# Rattus norvegicus Beta-galactosidase (Glb1) [D3ZUM4]

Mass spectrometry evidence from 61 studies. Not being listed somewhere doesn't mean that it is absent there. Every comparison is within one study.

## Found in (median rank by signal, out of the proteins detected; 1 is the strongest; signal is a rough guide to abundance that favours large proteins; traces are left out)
* urine — rank 75 of 1900 (1 study)
* bone marrow mesenchymal stromal cells — rank 210 of 7300 (1 study)
* intestinal fluid — rank 130 of 480 (1 study)
* periodontal ligament — rank 90 of 190 (1 study)
* kidney tubules — rank 690 of 5900 (1 study)
* thymus — rank 590 of 3800 (1 study)
* atrial cardiomyocytes — rank 630 of 4400 (1 study)
* cardiomyocyte-neuron co-culture — rank 480 of 2500 (1 study)
* prostate — rank 650 of 3900 (1 study)
* Sertoli cells — rank 700 of 4400 (1 study)
* kidney — rank 870 of 6200 (4 studies, 550 to 1000)
* lung — rank 1200 of 7600 (2 studies, 970 to 1300)
* glomerulus — rank 1100 of 6200 (1 study)
* ovary — rank 740 of 2400 (1 study)
* NR8383 cells — rank 1200 of 6000 (1 study)
* cerebrospinal fluid — rank 510 of 990 (1 study)
* spinal cord — rank 1300 of 6700 (2 studies, 190 to 2500)
* colon — rank 740 of 1800 (1 study)
* RCS cells — rank 1100 of 3400 (1 study)
* R28 cells — rank 1200 of 4200 (1 study)
* submandibular gland — rank 1400 of 4700 (1 study)
* liver — rank 1300 of 3700 (7 studies, 1000 to 1800)
* biotube graft — rank 890 of 1600 (1 study)
* PC12 cells — rank 1500 of 3700 (2 studies, 1000 to 1900)
* oligodendrocyte precursor cells — rank 1500 of 3400 (1 study)
* INS-1E cells — rank 2500 of 10000 (1 study)
* neurointermediate lobe of pituitary — rank 2200 of 7400 (2 studies, 1700 to 2800)
* skeletal muscle — rank 1500 of 3400 (1 study)
* cardiomyocytes — rank 1800 of 4000 (3 studies, 1700 to 2000)
* trigeminal ganglion — rank 2100 of 4800 (1 study)
* heart — rank 2500 of 6400 (3 studies, 2500 to 4300)
* left atrium — rank 2300 of 5600 (1 study)
* right atrium — rank 2400 of 5700 (1 study)
* spermatids — rank 2100 of 4200 (1 study)
* testis — rank 2200 of 4400 (2 studies)
* frontal cortex — rank 2600 of 5800 (2 studies, 2500 to 2600)
* INS-1 cells — rank 2400 of 5000 (1 study)
* right ventricle — rank 2600 of 5300 (1 study)
* left ventricle — rank 2600 of 5400 (1 study)
* spermatocytes — rank 2400 of 4300 (1 study)
* cultured neuronal cells — rank 3000 of 6300 (1 study)
* astrocytes — rank 2300 of 3700 (1 study)
* medial amygdala — rank 2600 of 4500 (1 study)
* hippocampus — rank 3800 of 8000 (3 studies, 2900 to 4600)
* primitive heart tube — rank 4400 of 7100 (1 study)
* heart primordium — rank 4400 of 7200 (1 study)

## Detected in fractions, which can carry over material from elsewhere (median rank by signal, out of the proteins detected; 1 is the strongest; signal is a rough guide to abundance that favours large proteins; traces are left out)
* juxtamedullary renal cortex, depleted of abundant proteins — rank 190 of 1500 (1 study)
* outer renal cortex, depleted of abundant proteins — rank 190 of 1500 (1 study)
* INS-1E cells, membranes — rank 1600 of 9300 (1 study)
* INS-1E cells, nucleus — rank 1900 of 9300 (1 study)
* L6 myoblasts, membranes — rank 1600 of 6200 (1 study)

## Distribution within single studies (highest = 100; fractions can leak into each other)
* kidney 100, lung 24, skeletal muscle 19, testis 13
* fractions of INS-1E cells: nucleus 100, membranes 97, whole 56, cytoplasm 5

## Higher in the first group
* right cerebral cortex of adult rats; MCAO with 7 days reperfusion vs sham: 1.8x (n=4)
* right cerebral cortex of adult rats; MCAO with 14 days reperfusion vs sham: 2.3x (n=4)
* membrane-enriched fraction of rat L6 myoblast cell line differentiated into myotubes; 1 day of differentiation vs undifferentiated myoblasts: 1.4x (n=3)
* membrane-enriched fraction of rat L6 myoblast cell line differentiated into myotubes; 3 days of differentiation vs undifferentiated myoblasts: 2.6x (n=3)
* membrane-enriched fraction of rat L6 myoblast cell line differentiated into myotubes; 7-day myotubes vs undifferentiated myoblasts: 2.5x (n=3)
* primary cells from DMBA-induced mammary tumours of female Wistar rats, expanded in culture; 3D spheroid culture vs 2D monolayer culture: 2x (n=5)

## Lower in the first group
* angiotumoroids of primary rat breast tumor cells co-cultured with adipose-derived microvascular fragments in low-attachment culture vs spheroids of rat adipose-derived microvascular fragments grown in low-attachment culture; angiotumoroid (tumor cells plus microvascular fragments) vs microvascular fragment spheroid: 2x (n=4)
* colonic epithelial cells isolated from male Wistar Munich rats; bile acid diet (1% w/w, 10 days) vs control diet: 1.5x (n=5)

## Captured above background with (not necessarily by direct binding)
* streptavidin pull-downs of pacSph-labelled sphingolipid-protein complexes from Sgpl1-knockout rat Ins1E cells; UV crosslinking vs no UV, after pacSph labelling: 6.5x (n=4, technical repeats)

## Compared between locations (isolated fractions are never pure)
* femoral bone tissue of rats; defect callus with scaffold vs contralateral bone, non-diabetic rats, 21 days: 1.5x higher (n=4)
* Rattus norvegicus INS-1E cells; cytoplasm vs total lysate: 15x lower (n=3)
* Rattus norvegicus INS-1E cells; nucleus vs total lysate: 1.6x higher (n=3)
* Rattus norvegicus; kidney vs liver: 2.8x higher (n=3)
* Rattus norvegicus; tubules vs glomeruli, after ex vivo perifusion: 2.4x higher (n=3)
* Rattus norvegicus; lung vs kidney: 4.3x lower (n=4)
* Rattus norvegicus; leg muscle vs kidney: 5x lower (n=4)
* Rattus norvegicus; testis vs kidney: 7.5x lower (n=4)